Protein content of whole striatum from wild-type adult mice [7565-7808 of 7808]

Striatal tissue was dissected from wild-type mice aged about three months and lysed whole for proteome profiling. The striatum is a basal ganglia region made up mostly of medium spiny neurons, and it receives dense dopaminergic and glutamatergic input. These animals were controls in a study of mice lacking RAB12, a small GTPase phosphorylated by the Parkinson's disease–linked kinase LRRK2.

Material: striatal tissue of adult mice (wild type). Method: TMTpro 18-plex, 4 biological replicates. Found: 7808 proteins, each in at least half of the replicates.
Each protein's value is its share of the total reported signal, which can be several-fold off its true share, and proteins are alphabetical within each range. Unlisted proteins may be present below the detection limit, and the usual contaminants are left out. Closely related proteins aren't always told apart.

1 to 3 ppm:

Abca17
Abcc5
Abtb2
Acss3
Acvrl1
Adgrf5
Aldh16a1
Alg6
Ankrd16
Arfrp1
Arhgap22
Arid2
Asb6
B4galt3
Bet1l
Bfar
Bmal1
Bptf
Ccdc167
Ccdc97
Ccnk
Cdc42se2
Cdk5rap2
Cdkal1
Cfap410
Chka
Chrm2
Chsy1
Churc1
Cnot6l
Cog1
Cplx3
Cplx4
Creg2
Ctcf
Ctdspl
Cyp4f14
D2hgdh
Dcp2
Dnmbp
Dph2
Dusp14
Erbb3
Erich5
Esp12
Fam174a
Fam20c
Fbxo9
Fcgr2
Fem1b
Fhod3
Fignl1
Frmpd1
Fyb1
Gal3st3
Galnt9
Gatc
Gdpd2
Golph3l
Gpr34
Grin3a
Grtp1
Heatr6
Helz
Hgh1
Hpf1
Il16
Itga7
Jag1
Kank1
Kcnj5
Kct2
Kiaa2013
Kifc3
Lgals3bp
Lgals8
Lhfpl2
Lrch3
Lrrc10b
Lsp1
Magee2
Mapk11
Mapk7
Mchr1
Mcub
Med30
Mfsd3
Mgat1
Mief2
Mnat1
Mrpl14
Mrps18c
Mtfmt
Mthfd2l
Mtmr4
Mtrf1
Naa38
Nell1
Neu3
Nhlrc3
Nhsl3
Niban1
Nkd1
Noa1
Notch2
Nprl3
Nrg2
Nt5dc2
Nvl
Ogfod3
Pcdh11x
Pigb
Pigg
Pigo
Pik3cg
Pm20d1
Pold2
Polr2i
Pomt2
Pot1
Ppil3
Psmb10
Ptpru
Pus1
Q3TQI7 – Splicing factor C9orf78 homolog
Q5EBG8 – Uncharacterized protein C1orf50 homolog
Q61540 – Gag protein
Q9CYS6 – Uncharacterized protein C2orf72 homolog
Qtrt2
Rab36
Rab37
Rchy1
Rgl2
Rigi
Rimbp3
Rims4
Ring1
Rpusd3
Rtn2
Rxrb
Samd12
Samd14
Samd4a
Sdhaf3
Secisbp2l
Serpina9
Sfxn2
Sgcz
Sh3rf2
Sh3yl1
Sirt4
Slc7a6
Smarcad1
Smco3
Soat1
Spry4
St7
Stac2
Sulf2
Tgfb1i1
Timm10b
Tlcd3b
Tmem131
Tmem132c
Tmem158
Tmem266
Tmem44
Tnrc6a
Tpgs2
Traf7
Trim44
Tubgcp5
Uba7
Ube2j2
uc011ypq.1
Ugcg
Ugdh
Usp6nl
Vill
Vwa5b2
Xkr7
Xrcc6
Ypel1
Zc3hav1
Zc3hc1
Zdhhc13
Zdhhc9
Zgpat
Zhx3

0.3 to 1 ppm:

Adra2a
B3GNT2
Cacna1g
Card19
Cep164
Coa6
Cry2
Cyp11b1
Ddn
Ehmt2
Gm42517
Gtpbp3
Itih4
Jag2
Kcnj13
Klk6
Lgals3
Map3k20
Mgat2
Minar2
Mzt2
Nmnat1
Nphp4
Ntan1
Nudt17
Pafah2
Pex13
Pex26
Pkd1l2
Pphln1
Prmt2
Qpctl
Rnf13
Rnf213
Rubcn
Selenos
Slc15a4
Slc25a17
Slc35f3
Slco2b1
Slitrk6
Spns1
St8sia1
Tax1bp3
Telo2
Timm8a1
Tmem115
Tmem117
Tmem151b
Tmem168
Tmem237
Trim35
Tyw3
Xiap
Znrf1